Title: Culture supernatant proteins of a Chromobacterium violaceum tssB deletion mutant compared with wild type

TssB is the small subunit of the contractile sheath of the type VI secretion system (T6SS). Without it the sheath cannot assemble, so the system cannot fire its tube and the attached effectors out of the cell. Supernatants of an in-frame tssB deletion strain and of wild-type Chromobacterium violaceum ATCC 12472 were compared after growth in minimal medium. Proteins that are lower in the mutant are candidates for T6SS-dependent secretion.

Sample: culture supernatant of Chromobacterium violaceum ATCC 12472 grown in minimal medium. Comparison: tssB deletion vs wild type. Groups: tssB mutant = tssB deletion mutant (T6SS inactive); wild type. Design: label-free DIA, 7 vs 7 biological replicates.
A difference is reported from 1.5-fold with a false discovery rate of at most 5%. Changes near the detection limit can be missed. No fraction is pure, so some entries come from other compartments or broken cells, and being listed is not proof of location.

Of 1521 proteins tested, 15 were higher and 12 lower in “tssB mutant” than in “wild type”.

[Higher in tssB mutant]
symbol	name	factor	consistent_replicates
CV_0303	Probable indolepyruvate ferredoxin oxidoreductase, subunit alpha	8-fold	7/7
CV_1764	Probable propionyl-CoA carboxylase (Beta subunit)	3.5-fold	7/7
CV_1766	Probable isovaleryl-CoA dehydrogenase	3.3-fold	7/7
paaH	3-hydroxybutyryl-CoA dehydrogenase	3.2-fold	7/7
caiA	Acyl-CoA dehydrogenase	3.1-fold	7/7
CV_1762	Probable acyl-coA carboxylase subunit	2.8-fold	7/7
mmsA1	Methylmalonate-semialdehyde dehydrogenase	2.7-fold	7/7
CV_1760	Probable transcriptional regulator (AraC/XylS family)	2.7-fold	7/7
CV_1763	Probable enoyl-CoA hydratase	2.6-fold	7/7
CV_2083	Probable enoyl-CoA hydratase	2.5-fold	7/7
atoB	Acetyl-CoA C-acetyltransferase	2.3-fold	7/7
prpC	Citrate synthase	2.2-fold	7/7
CV_2055	Glycolipid-binding domain-containing protein	2.1-fold	7/7
CV_2053	2-methylaconitate cis-trans isomerase PrpF	2.1-fold	7/7
CV_1758	Probable acetyl-coenzyme A synthetase	1.7-fold	7/7

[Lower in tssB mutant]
symbol	description	factor	consistent_replicates
CV_3978	EvpB family type VI secretion protein	52-fold	7/7
CV_0023	Probable vgr related protein	34-fold	5/5
CV_0016	Probable vgr related protein	32-fold	7/7
CV_3975	Probable vgr related protein	27-fold	7/7
CV_3971	DUF2235 domain-containing protein	25-fold	6/6
CV_1233	Probable vgr-related protein	24-fold	7/7
CV_3977	Type VI secretion system tube protein Hcp	17-fold	7/7
CV_1432	Probable vgr related protein	11-fold	7/7
CV_3990	DUF2235 domain-containing protein	7.4-fold	4/4
CV_0752	Lipid IV(A) 4-amino-4-deoxy-L-arabinosyltransferase	3.2-fold	7/7

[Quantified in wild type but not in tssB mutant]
gene	description	replicates_detected
CV_3979	Type VI secretion system contractile sheath small subunit	7/7
CV_2125	Uncharacterized protein	7/7

The proteins lower in the mutant supernatant are almost all T6SS components or cargo. They include Hcp, the large sheath subunit, several VgrG spike proteins, two DUF2235 (Tle1-family) phospholipases and the hypothetical protein CV_2125, which was detected only in wild type. The proteins higher in the mutant, by up to 8-fold, are mostly metabolic enzymes, many for acyl-CoA, branched-chain amino acid and propionate catabolism. Six of them come from one gene cluster (CV_1758–CV_1766), and three more are prp genes. These are cytoplasmic and probably reflect altered metabolism or cell leakage, not secretion.